# Deuterated elaidate versus vehicle: sphingomyelins in spent medium of human Huh7 cells

Huh7 human hepatoma cells were grown for 48 hours in delipidated medium with 100 µM BSA-bound elaidate, the trans isomer of oleate found in industrial trans fats, labelled with seventeen deuterium atoms, or with a BSA-ethanol vehicle. Unlabelled sphingomyelin species in the spent medium were measured by targeted LC-MS/MS. The project links dietary trans fat to sphingolipid metabolism in atherosclerosis.

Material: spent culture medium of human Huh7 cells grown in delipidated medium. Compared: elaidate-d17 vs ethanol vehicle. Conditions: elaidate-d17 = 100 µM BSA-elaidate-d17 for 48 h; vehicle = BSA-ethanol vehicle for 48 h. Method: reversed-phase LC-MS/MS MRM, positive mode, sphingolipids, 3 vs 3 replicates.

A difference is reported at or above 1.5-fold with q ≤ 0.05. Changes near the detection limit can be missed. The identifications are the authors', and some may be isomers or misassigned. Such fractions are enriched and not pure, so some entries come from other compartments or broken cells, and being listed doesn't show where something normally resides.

Of 22 compounds compared, none was higher and 8 lower in “elaidate-d17” than in “vehicle”.

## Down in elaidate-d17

| molecule | fold change | replicates agreeing |
| --- | --- | --- |
| SM 30:0;O2 | 2.8× | 3/3 |
| SM 30:1;O2 | 2.5× | 3/3 |
| SM 32:0;O2 | 2.2× | 3/3 |
| SM 32:1;O2 | 1.9× | 3/3 |
| SM 44:2;O2 | 1.8× | 3/3 |
| SM 34:0;O2 | 1.8× | 3/3 |
| SM 32:2;O2 | 1.6× | 3/3 |
| SM 36:3;O2 | 1.5× | 3/3 |

Every change was a decrease, led by the shorter saturated and monounsaturated species SM 30:0, 30:1, 32:0, 32:1 and 34:0. Sphingomyelins built from the labelled elaidate carry deuterium and are not listed. The medium contains some sphingomyelin of its own before it meets the cells.